# Human MOLM-14 AML cells treated with combined low-dose crenolanib and HPI-1 versus DMSO vehicle (1 to 275 of 551)

MOLM-14 is a FLT3-mutant acute myeloid leukaemia cell line. Crenolanib inhibits the FLT3 kinase, and HPI-1 inhibits the Hedgehog pathway transcription factors GLI1 and GLI2. Cells received 10 nM crenolanib together with HPI-1, or DMSO vehicle, for 48 h in EV-depleted medium.

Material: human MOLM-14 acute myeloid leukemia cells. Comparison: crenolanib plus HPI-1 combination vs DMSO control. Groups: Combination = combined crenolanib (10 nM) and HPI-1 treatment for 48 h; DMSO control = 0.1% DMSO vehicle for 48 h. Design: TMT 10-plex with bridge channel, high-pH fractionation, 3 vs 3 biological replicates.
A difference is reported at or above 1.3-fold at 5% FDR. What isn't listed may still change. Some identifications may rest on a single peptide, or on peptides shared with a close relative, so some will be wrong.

Of 5506 proteins compared, 180 were higher and 371 lower in “Combination” than in “DMSO control”.

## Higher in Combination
Gene	Accession	Name	Fold	Same direction in	q
H1-0	P07305	Histone H1.0	2.3×	3/3	3e-05
SIAE	Q9HAT2	Sialate O-acetylesterase	2×	3/3	6e-05
FUNDC1	Q8IVP5	FUN14 domain-containing protein 1	1.9×	3/3	0.0008
NUCKS1	Q9H1E3	Nuclear ubiquitous casein and cyclin-dependent kinase substrate 1	1.9×	3/3	6e-05
CDKN1B	P46527	Cyclin-dependent kinase inhibitor 1B	1.8×	3/3	0.0001
TMT1A	Q9H8H3	Thiol S-methyltransferase TMT1A	1.8×	3/3	4e-05
LRRC58	Q96CX6	Leucine-rich repeat-containing protein 58	1.8×	3/3	0.0003
PRKACB	P22694	cAMP-dependent protein kinase catalytic subunit beta	1.8×	3/3	0.0006
REPIN1	Q9BWE0	DNA-binding protein REPIN1	1.7×	3/3	2e-05
H1-10	Q92522	Histone H1.10	1.7×	3/3	9e-05
REEP3	Q6NUK4	Receptor expression-enhancing protein 3	1.7×	3/3	0.0002
HAUS2	Q9NVX0	HAUS augmin-like complex subunit 2	1.7×	3/3	0.004
TMEM175	Q9BSA9	Endosomal/lysosomal proton channel TMEM175	1.7×	3/3	0.01
PLD3	Q8IV08	5'-3' exonuclease PLD3	1.7×	3/3	9e-05
SLC15A4	Q8N697	Solute carrier family 15 member 4	1.7×	3/3	0.0006
ACP3	P15309	Prostatic acid phosphatase	1.6×	3/3	0.0003
LMBRD1	Q9NUN5	Lysosomal cobalamin transport escort protein LMBD1	1.6×	3/3	0.0005
SLC37A2	Q8TED4	Glucose-6-phosphate exchanger SLC37A2	1.6×	3/3	0.001
CRBN	Q96SW2	Protein cereblon	1.6×	3/3	6e-05
NCALD	P61601	Neurocalcin-delta	1.6×	3/3	6e-05
COMTD1	Q86VU5	Catechol O-methyltransferase domain-containing protein 1	1.6×	3/3	0.001
THEMIS2	Q5TEJ8	Protein THEMIS2	1.6×	3/3	0.001
ATP8B4	Q8TF62	Probable phospholipid-transporting ATPase IM	1.6×	3/3	0.002
TOR2A	Q5JU69	Torsin-2A	1.6×	3/3	0.009
NHSL2	Q5HYW2	NHS-like protein 2	1.6×	3/3	0.003
ASAH1	Q13510	Acid ceramidase	1.5×	3/3	0.0002
IWS1	Q96ST2	Protein IWS1 homolog	1.5×	3/3	0.009
TK2	O00142	Thymidine kinase 2, mitochondrial	1.5×	3/3	0.0001
STX11	O75558	Syntaxin-11	1.5×	3/3	0.0001
EEPD1	Q7L9B9	Endonuclease/exonuclease/phosphatase family domain-containing protein 1	1.5×	3/3	0.0002
CYBRD1	Q53TN4	Plasma membrane ascorbate-dependent reductase CYBRD1	1.5×	3/3	0.0003
CCNDBP1	O95273	Cyclin-D1-binding protein 1	1.5×	3/3	0.002
NIPSNAP3A	Q9UFN0	Protein NipSnap homolog 3A	1.5×	3/3	7e-05
PIP5K1C	O60331	Phosphatidylinositol 4-phosphate 5-kinase type-1 gamma	1.5×	3/3	0.0005
MCU	Q8NE86	Calcium uniporter protein, mitochondrial	1.5×	3/3	0.0004
ACSF2	Q96CM8	Medium-chain acyl-CoA ligase ACSF2, mitochondrial	1.5×	3/3	0.0001
NDUFB1	O75438	NADH dehydrogenase [ubiquinone] 1 beta subcomplex subunit 1	1.5×	3/3	0.0004
CASP9	P55211	Caspase-9	1.5×	3/3	0.003
FTL	P02792	Ferritin light chain	1.5×	3/3	0.0003
TYROBP	O43914	TYRO protein tyrosine kinase-binding protein	1.5×	3/3	0.001
CPM	P14384	Carboxypeptidase M	1.5×	3/3	6e-05
RBKS	Q9H477	Ribokinase	1.5×	3/3	0.0003
CMC4	P56277	Cx9C motif-containing protein 4	1.5×	3/3	0.003
FUCA1	P04066	Tissue alpha-L-fucosidase	1.5×	3/3	0.0001
ADA	P00813	Adenosine deaminase	1.5×	3/3	0.0004
MCL1	Q07820	Induced myeloid leukemia cell differentiation protein Mcl-1	1.4×	3/3	0.002
CFD	P00746	Complement factor D	1.4×	3/3	0.0009
MYO1G	B0I1T2	Unconventional myosin-Ig	1.4×	3/3	9e-05
PLIN2	Q99541	Perilipin-2	1.4×	3/3	0.0002
SORL1	Q92673	Sortilin-related receptor	1.4×	3/3	0.0009
ACAA1	P09110	3-ketoacyl-CoA thiolase, peroxisomal	1.4×	3/3	0.0003
TOMM22	Q9NS69	Mitochondrial import receptor subunit TOM22 homolog	1.4×	3/3	0.03
MANBA	O00462	Beta-mannosidase	1.4×	3/3	0.0004
HMGCL	P35914	Hydroxymethylglutaryl-CoA lyase, mitochondrial	1.4×	3/3	0.0001
GRN	P28799	Progranulin	1.4×	3/3	0.0002
CUTA	O60888	Protein CutA	1.4×	3/3	0.002
MT-CO1	P00395	Cytochrome c oxidase subunit 1	1.4×	3/3	0.001
SPG11	Q96JI7	Spatacsin	1.4×	3/3	0.05
MED31	Q9Y3C7	Mediator of RNA polymerase II transcription subunit 31	1.4×	3/3	0.002
TRIM22	Q8IYM9	E3 ubiquitin-protein ligase TRIM22	1.4×	3/3	0.0007
TNIP1	Q15025	TNFAIP3-interacting protein 1	1.4×	3/3	0.0003
TRIM38	O00635	E3 ubiquitin-protein ligase TRIM38	1.4×	3/3	0.003
H1-5	P16401	Histone H1.5	1.4×	3/3	0.0001
PLA2G15	Q8NCC3	Lysosomal phospholipase A and acyltransferase	1.4×	3/3	0.0006
IMPACT	Q9P2X3	Protein IMPACT	1.4×	3/3	0.0008
HMGN3	Q15651	High mobility group nucleosome-binding domain-containing protein 3	1.4×	3/3	0.0001
CCDC127	Q96BQ5	Coiled-coil domain-containing protein 127	1.4×	3/3	0.0009
GM2A	P17900	Ganglioside GM2 activator	1.4×	3/3	0.0001
CRAT	P43155	Carnitine O-acetyltransferase	1.4×	3/3	0.0004
HDHD2	Q9H0R4	Haloacid dehalogenase-like hydrolase domain-containing protein 2	1.4×	3/3	0.0009
CES1	P23141	Liver carboxylesterase 1	1.4×	3/3	0.0001
PDP1	Q9P0J1	[Pyruvate dehydrogenase [acetyl-transferring]]-phosphatase 1, mitochondrial	1.4×	3/3	0.003
GSTM2	P28161	Glutathione S-transferase Mu 2	1.4×	3/3	0.03
MACROD1	Q9BQ69	ADP-ribose glycohydrolase MACROD1	1.4×	3/3	0.002
NRF1	Q16656	Nuclear respiratory factor 1	1.4×	3/3	0.004
LACTB	P83111	Serine beta-lactamase-like protein LACTB, mitochondrial	1.4×	3/3	0.0007
SARAF	Q96BY9	Store-operated calcium entry-associated regulatory factor	1.4×	3/3	0.002
TAF7	Q15545	Transcription initiation factor TFIID subunit 7	1.4×	3/3	0.0004
H1-2	P16403	Histone H1.2	1.4×	3/3	0.0003
SAMHD1	Q9Y3Z3	Deoxynucleoside triphosphate triphosphohydrolase SAMHD1	1.4×	3/3	0.0002
H1-4	P10412	Histone H1.4	1.4×	3/3	0.0002
ERH	P84090	Enhancer of rudimentary homolog	1.4×	3/3	0.0002
CTSB	P07858	Cathepsin B	1.4×	3/3	0.001
PDPR	Q8NCN5	Pyruvate dehydrogenase phosphatase regulatory subunit, mitochondrial	1.4×	3/3	0.0003
NDUFA3	O95167	NADH dehydrogenase [ubiquinone] 1 alpha subcomplex subunit 3	1.4×	3/3	0.0009
HP1BP3	Q5SSJ5	Heterochromatin protein 1-binding protein 3	1.4×	3/3	0.0001
H2BC11	P06899	Histone H2B type 1-J	1.4×	3/3	0.0004
INPP5D	Q92835	Phosphatidylinositol 3,4,5-trisphosphate 5-phosphatase 1	1.4×	3/3	0.0002
GPX1	P07203	Glutathione peroxidase 1	1.4×	3/3	0.002
FTH1	P02794	Ferritin heavy chain	1.4×	3/3	0.001
ACADS	P16219	Short-chain specific acyl-CoA dehydrogenase, mitochondrial	1.4×	3/3	0.0005
CYB5R1	Q9UHQ9	NADH-cytochrome b5 reductase 1	1.4×	3/3	0.0002
MCUB	Q9NWR8	Calcium uniporter regulatory subunit MCUb, mitochondrial	1.4×	3/3	0.002
H4C1	P62805	Histone H4	1.4×	3/3	0.0002
ITGB1BP1	O14713	Integrin beta-1-binding protein 1	1.4×	3/3	0.005
TPRG1L	Q5T0D9	Tumor protein p63-regulated gene 1-like protein	1.4×	3/3	0.005
HIBADH	P31937	3-hydroxyisobutyrate dehydrogenase, mitochondrial	1.4×	3/3	0.0002
HADHB	P55084	Trifunctional enzyme subunit beta, mitochondrial	1.4×	3/3	0.0002
DHRS1	Q96LJ7	Dehydrogenase/reductase SDR family member 1	1.4×	3/3	0.0005
POLB	P06746	DNA polymerase beta	1.4×	3/3	0.0004
SQOR	Q9Y6N5	Sulfide:quinone oxidoreductase, mitochondrial	1.4×	3/3	0.0002
H2AC18	Q6FI13	Histone H2A type 2-A	1.4×	3/3	0.0002
C11orf68	Q9H3H3	UPF0696 protein C11orf68	1.4×	3/3	0.003
MTFR1L	Q9H019	Mitochondrial fission regulator 1-like	1.4×	3/3	0.001
SLC25A24	Q6NUK1	Mitochondrial adenyl nucleotide antiporter SLC25A24	1.4×	3/3	0.0003
MACROH2A1	O75367	Core histone macro-H2A.1	1.4×	3/3	0.0002
C8orf82	Q6P1X6	UPF0598 protein C8orf82	1.4×	3/3	0.005
ACADSB	P45954	Short/branched chain specific acyl-CoA dehydrogenase, mitochondrial	1.3×	3/3	0.0006
ENGASE	Q8NFI3	Cytosolic endo-beta-N-acetylglucosaminidase	1.3×	3/3	0.002
LRMDA	Q9H2I8	Leucine-rich melanocyte differentiation-associated protein	1.3×	3/3	0.003
PRKACG	P22612	cAMP-dependent protein kinase catalytic subunit gamma	1.3×	3/3	0.001
PRDX3	P30048	Thioredoxin-dependent peroxide reductase, mitochondrial	1.3×	3/3	0.0003
SPI1	P17947	Transcription factor PU.1	1.3×	3/3	0.0009
GSTK1	Q9Y2Q3	Glutathione S-transferase kappa 1	1.3×	3/3	0.0003
H2BC12	O60814	Histone H2B type 1-K	1.3×	3/3	0.0003
FIS1	Q9Y3D6	Mitochondrial fission 1 protein	1.3×	3/3	0.0006
HMGN4	O00479	High mobility group nucleosome-binding domain-containing protein 4	1.3×	3/3	0.002
ABHD10	Q9NUJ1	Palmitoyl-protein thioesterase ABHD10, mitochondrial	1.3×	3/3	0.0006
GPR183	P32249	G-protein coupled receptor 183	1.3×	3/3	0.005
GRAMD4	Q6IC98	GRAM domain-containing protein 4	1.3×	3/3	0.05
ECH1	Q13011	Delta(3,5)-Delta(2,4)-dienoyl-CoA isomerase, mitochondrial	1.3×	3/3	0.0003
KANSL3	Q9P2N6	KAT8 regulatory NSL complex subunit 3	1.3×	3/3	0.004
ALDH3B1	P43353	Aldehyde dehydrogenase family 3 member B1	1.3×	3/3	0.0004
LAMP2	P13473	Lysosome-associated membrane glycoprotein 2	1.3×	3/3	0.0009
SOD2	P04179	Superoxide dismutase [Mn], mitochondrial	1.3×	3/3	0.0003
MBTD1	Q05BQ5	MBT domain-containing protein 1	1.3×	3/3	0.002
DBT	P11182	Lipoamide acyltransferase component of branched-chain alpha-keto acid dehydrogenase complex, mitochondrial	1.3×	3/3	0.001
UBE2D1	P51668	Ubiquitin-conjugating enzyme E2 D1	1.3×	3/3	0.002
MCEE	Q96PE7	Methylmalonyl-CoA epimerase, mitochondrial	1.3×	3/3	0.01
CD82	P27701	CD82 antigen	1.3×	3/3	0.006
GLUD1	P00367	Glutamate dehydrogenase 1, mitochondrial	1.3×	3/3	0.0003
GK	P32189	Glycerol kinase	1.3×	3/3	0.0002
RNPC3	Q96LT9	RNA-binding region-containing protein 3	1.3×	3/3	0.002
ZNF512	Q96ME7	Zinc finger protein 512	1.3×	3/3	0.0003
RBCK1	Q9BYM8	RanBP-type and C3HC4-type zinc finger-containing protein 1	1.3×	3/3	0.0004
ACAA2	P42765	3-ketoacyl-CoA thiolase, mitochondrial	1.3×	3/3	0.0003
ACOT13	Q9NPJ3	Acyl-coenzyme A thioesterase 13	1.3×	3/3	0.0006

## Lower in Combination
Gene	Protein id	Protein name	Fold	Same direction in	q
PCLAF	Q15004	PCNA-associated factor	4.7×	3/3	4e-05
SLC7A1	P30825	High affinity cationic amino acid transporter 1	4×	3/3	6e-05
TK1	P04183	Thymidine kinase, cytosolic	3.9×	3/3	5e-06
SHCBP1	Q8NEM2	SHC SH2 domain-binding protein 1	3.9×	3/3	4e-05
SCD	O00767	Stearoyl-CoA desaturase	3.8×	3/3	3e-05
ASF1B	Q9NVP2	Histone chaperone ASF1B	3.8×	3/3	3e-05
TYMS	P04818	Thymidylate synthase	3.7×	3/3	5e-06
ORC6	Q9Y5N6	Origin recognition complex subunit 6	3.4×	3/3	1e-05
FADS2	O95864	Acyl-CoA 6-desaturase	3.2×	3/3	2e-05
CKS1B	P61024	Cyclin-dependent kinases regulatory subunit 1	3.1×	3/3	5e-05
TPX2	Q9ULW0	Targeting protein for Xklp2	3.1×	3/3	2e-05
GMNN	O75496	Geminin	3.1×	3/3	5e-05
SLC38A2	Q96QD8	Sodium-coupled neutral amino acid symporter 2	3.1×	3/3	0.0001
MSMO1	Q15800	Methylsterol monooxygenase 1	3.1×	3/3	5e-06
RRM2	P31350	Ribonucleoside-diphosphate reductase subunit M2	2.8×	3/3	1e-05
MKI67	P46013	Proliferation marker protein Ki-67	2.7×	3/3	9e-06
DHFR	P00374	Dihydrofolate reductase	2.6×	3/3	1e-05
HMMR	O75330	Hyaluronan mediated motility receptor	2.6×	3/3	7e-05
HMGCS1	Q01581	Hydroxymethylglutaryl-CoA synthase, cytoplasmic	2.6×	3/3	8e-06
CHEK1	O14757	Serine/threonine-protein kinase Chk1	2.6×	3/3	8e-05
HELLS	Q9NRZ9	Lymphoid-specific helicase	2.6×	3/3	5e-06
UBE2C	O00762	Ubiquitin-conjugating enzyme E2 C	2.5×	3/3	2e-05
SLC43A3	Q8NBI5	Equilibrative nucleobase transporter 1	2.5×	3/3	3e-05
RACGAP1	Q9H0H5	Rac GTPase-activating protein 1	2.5×	3/3	8e-05
SLC38A1	Q9H2H9	Sodium-coupled neutral amino acid symporter 1	2.5×	3/3	5e-05
KIF11	P52732	Kinesin-like protein KIF11	2.4×	3/3	3e-05
KPNA2	P52292	Importin subunit alpha-1	2.4×	3/3	1e-05
MARCKSL1	P49006	MARCKS-related protein	2.3×	3/3	5e-05
PBK	Q96KB5	Lymphokine-activated killer T-cell-originated protein kinase	2.3×	3/3	3e-05
RRM1	P23921	Ribonucleoside-diphosphate reductase large subunit	2.3×	3/3	1e-05
ASNS	P08243	Asparagine synthetase [glutamine-hydrolyzing]	2.3×	3/3	2e-05
TOP2A	P11388	DNA topoisomerase 2-alpha	2.3×	3/3	1e-05
SLC29A1	Q99808	Equilibrative nucleoside transporter 1	2.2×	3/3	0.0004
TTK	P33981	Dual specificity protein kinase TTK	2.2×	3/3	2e-05
MIS18BP1	Q6P0N0	Mis18-binding protein 1	2.2×	3/3	6e-05
TFRC	P02786	Transferrin receptor protein 1	2.2×	3/3	1e-05
VLDLR	P98155	Very low-density lipoprotein receptor	2.2×	3/3	0.004
FADS1	O60427	Acyl-CoA (8-3)-desaturase	2.1×	3/3	4e-05
BUB1B	O60566	Mitotic checkpoint serine/threonine-protein kinase BUB1 beta	2.1×	3/3	2e-05
NRGN	Q92686	Neurogranin	2.1×	3/3	0.0009
SLC1A5	Q15758	Neutral amino acid transporter B(0)	2.1×	3/3	4e-05
YIPF3	Q9GZM5	Protein YIPF3	2.1×	3/3	0.0004
UHRF1	Q96T88	E3 ubiquitin-protein ligase UHRF1	2×	3/3	1e-05
IQGAP3	Q86VI3	Ras GTPase-activating-like protein IQGAP3	2×	3/3	3e-05
TIPIN	Q9BVW5	TIMELESS-interacting protein	2×	3/3	3e-05
CKAP2	Q8WWK9	Cytoskeleton-associated protein 2	2×	3/3	1e-05
NDC80	O14777	Kinetochore protein NDC80 homolog	2×	3/3	1e-05
RIF1	Q5UIP0	Telomere-associated protein RIF1	2×	3/3	1e-05
DUT	P33316	Deoxyuridine 5'-triphosphate nucleotidohydrolase, mitochondrial	2×	3/3	5e-05
MKLN1	Q9UL63	Muskelin	2×	3/3	5e-05
KNL1	Q8NG31	Outer kinetochore KNL1 complex subunit KNL1	2×	3/3	6e-05
RB1	P06400	Retinoblastoma-associated protein	2×	3/3	1e-05
CHAF1B	Q13112	Chromatin assembly factor 1 subunit B	1.9×	3/3	0.0003
CYP51A1	Q16850	Lanosterol 14-alpha demethylase	1.9×	3/3	2e-05
FANCI	Q9NVI1	Fanconi anemia group I protein	1.9×	3/3	3e-05
CDC45	O75419	Cell division control protein 45 homolog	1.9×	3/3	0.0001
UBE2T	Q9NPD8	Ubiquitin-conjugating enzyme E2 T	1.9×	3/3	3e-05
KIF2C	Q99661	Kinesin-like protein KIF2C	1.9×	3/3	4e-05
JUND	P17535	Transcription factor JunD	1.9×	3/3	0.0002
RPP25	Q9BUL9	Ribonuclease P protein subunit p25	1.9×	3/3	0.0003
SIL1	Q9H173	Nucleotide exchange factor SIL1	1.9×	3/3	0.003
TOPBP1	Q92547	DNA topoisomerase 2-binding protein 1	1.9×	3/3	0.0002
OAT	P04181	Ornithine aminotransferase, mitochondrial	1.9×	3/3	6e-05
RPL22L1	Q6P5R6	Ribosomal protein eL22-like	1.8×	3/3	3e-05
TACC3	Q9Y6A5	Transforming acidic coiled-coil-containing protein 3	1.8×	3/3	2e-05
MTHFD2	P13995	Bifunctional methylenetetrahydrofolate dehydrogenase/cyclohydrolase, mitochondrial	1.8×	3/3	3e-05
FDFT1	P37268	Squalene synthase	1.8×	3/3	2e-05
SKA3	Q8IX90	Spindle and kinetochore-associated protein 3	1.8×	3/3	9e-05
LEPROTL1	O95214	Leptin receptor overlapping transcript-like 1	1.8×	3/3	0.0009
CHAF1A	Q13111	Chromatin assembly factor 1 subunit A	1.8×	3/3	3e-05
STRIP1	Q5VSL9	Striatin-interacting protein 1	1.8×	3/3	0.002
PCNA	P12004	Proliferating cell nuclear antigen	1.8×	3/3	3e-05
PRIM1	P49642	DNA primase small subunit	1.8×	3/3	4e-05
CD93	Q9NPY3	Complement component C1q receptor	1.8×	3/3	4e-05
GINS2	Q9Y248	DNA replication complex GINS protein PSF2	1.8×	3/3	7e-05
DHPS	P49366	Deoxyhypusine synthase	1.8×	3/3	5e-05
FAR1	Q8WVX9	Fatty acyl-CoA reductase 1	1.8×	3/3	7e-05
CAPRIN1	Q14444	Caprin-1	1.7×	3/3	3e-05
KIF22	Q14807	Kinesin-like protein KIF22	1.7×	3/3	0.0002
CEP55	Q53EZ4	Centrosomal protein of 55 kDa	1.7×	3/3	3e-05
WDHD1	O75717	WD repeat and HMG-box DNA-binding protein 1	1.7×	3/3	3e-05
JPT1	Q9UK76	Jupiter microtubule associated homolog 1	1.7×	3/3	8e-05
UAP1	Q16222	UDP-N-acetylhexosamine pyrophosphorylase	1.7×	3/3	0.0004
KIF15	Q9NS87	Kinesin-like protein KIF15	1.7×	3/3	4e-05
FCER1G	P30273	High affinity immunoglobulin epsilon receptor subunit gamma	1.7×	3/3	4e-05
CLUH	O75153	Clustered mitochondria protein homolog	1.7×	3/3	3e-05
UBE2S	Q16763	Ubiquitin-conjugating enzyme E2 S	1.7×	3/3	0.0006
ZBTB11	O95625	Zinc finger and BTB domain-containing protein 11	1.7×	3/3	0.03
APOBEC3B	Q9UH17	DNA dC->dU-editing enzyme APOBEC-3B	1.7×	3/3	0.002
RFLNB	Q8N5W9	Refilin-B	1.7×	3/3	7e-05
CDK1	P06493	Cyclin-dependent kinase 1	1.7×	3/3	3e-05
KIF4A	O95239	Chromosome-associated kinesin KIF4A	1.7×	3/3	4e-05
SKA2	Q8WVK7	Spindle and kinetochore-associated protein 2	1.7×	3/3	0.0003
CENPH	Q9H3R5	Centromere protein H	1.7×	3/3	5e-05
PLXND1	Q9Y4D7	Plexin-D1	1.7×	3/3	0.005
DNMT1	P26358	DNA (cytosine-5)-methyltransferase 1	1.7×	3/3	3e-05
AHNAK2	Q8IVF2	Protein AHNAK2	1.7×	3/3	0.002
SLC7A5	Q01650	Large neutral amino acids transporter small subunit 1	1.7×	3/3	6e-05
KIAA0319L	Q8IZA0	Dyslexia-associated protein KIAA0319-like protein	1.7×	3/3	0.002
PRTN3	P24158	Myeloblastin	1.7×	3/3	0.001
WT1	P19544	Wilms tumor protein	1.7×	3/3	0.001
LIG1	P18858	DNA ligase 1	1.6×	3/3	5e-05
CCDC167	Q9P0B6	Coiled-coil domain-containing protein 167	1.6×	3/3	3e-05
ESF1	Q9H501	ESF1 homolog	1.6×	3/3	8e-05
FBXL6	Q8N531	F-box/LRR-repeat protein 6	1.6×	3/3	7e-05
FDX1	P10109	Adrenodoxin, mitochondrial	1.6×	3/3	3e-05
PSMC3IP	Q9P2W1	Homologous-pairing protein 2 homolog	1.6×	3/3	0.005
UBL5	Q9BZL1	Ubiquitin-like protein 5	1.6×	3/3	0.0009
GINS3	Q9BRX5	DNA replication complex GINS protein PSF3	1.6×	3/3	6e-05
UCK2	Q9BZX2	Uridine-cytidine kinase 2	1.6×	3/3	0.0005
TDP1	Q9NUW8	Tyrosyl-DNA phosphodiesterase 1	1.6×	3/3	6e-05
GPATCH4	Q5T3I0	G patch domain-containing protein 4	1.6×	3/3	0.0002
SPC25	Q9HBM1	Kinetochore protein Spc25	1.6×	3/3	0.0002
NUFIP2	Q7Z417	FMR1-interacting protein NUFIP2	1.6×	3/3	0.0001
SLC1A4	P43007	Neutral amino acid transporter A	1.6×	3/3	4e-05
CYBA	P13498	Cytochrome b-245 light chain	1.6×	3/3	0.0001
FCGR1A	P12314	High affinity immunoglobulin gamma Fc receptor I	1.6×	3/3	0.0005
CCDC117	Q8IWD4	Coiled-coil domain-containing protein 117	1.6×	3/3	0.0001
MEF2D	Q14814	Myocyte-specific enhancer factor 2D	1.6×	3/3	0.0002
SATB1	Q01826	DNA-binding protein SATB1	1.6×	3/3	4e-05
MALSU1	Q96EH3	Mitochondrial assembly of ribosomal large subunit protein 1	1.6×	3/3	0.0004
NCAPH	Q15003	Condensin complex subunit 2	1.6×	3/3	4e-05
DIAPH3	Q9NSV4	Protein diaphanous homolog 3	1.6×	3/3	0.0003
KIF20B	Q96Q89	Kinesin-like protein KIF20B	1.6×	3/3	0.0003
SUV39H1	O43463	Histone-lysine N-methyltransferase SUV39H1	1.6×	3/3	0.0006
CRIPT	Q9P021	Cysteine-rich PDZ-binding protein	1.6×	3/3	0.0007
GRSF1	Q12849	G-rich sequence factor 1	1.6×	3/3	4e-05
PPP1R27	Q86WC6	Protein phosphatase 1 regulatory subunit 27	1.6×	3/3	9e-05
DNAJB14	Q8TBM8	DnaJ homolog subfamily B member 14	1.6×	3/3	0.0001
CSDE1	O75534	Cold shock domain-containing protein E1	1.6×	3/3	5e-05
POLA2	Q14181	DNA polymerase alpha subunit B	1.6×	3/3	5e-05
KNOP1	Q1ED39	Lysine-rich nucleolar protein 1	1.6×	3/3	0.0006
ATAD2	Q6PL18	ATPase family AAA domain-containing protein 2	1.6×	3/3	7e-05
MAD2L1	Q13257	Mitotic spindle assembly checkpoint protein MAD2A	1.6×	3/3	5e-05
CBS	P35520	Cystathionine beta-synthase	1.6×	3/3	5e-05
ZFAND6	Q6FIF0	AN1-type zinc finger protein 6	1.6×	3/3	0.0004
YME1L1	Q96TA2	ATP-dependent zinc metalloprotease YME1L1	1.6×	3/3	9e-05
SORT1	Q99523	Sortilin	1.6×	3/3	0.0007

Crenolanib alone at either 10 or 100 nM reproduces nearly all of this change, while HPI-1 alone does very little, so the profile mostly reflects FLT3 inhibition. Proliferation, DNA-replication and nucleotide-synthesis proteins (PCLAF, TK1, RRM2, MKI67, TYMS) fall together with lipid-synthesis enzymes. Among the increases are p27 (CDKN1B), linker histone H1.0 and several lysosomal proteins such as ASAH1, PLD3 and TMEM175.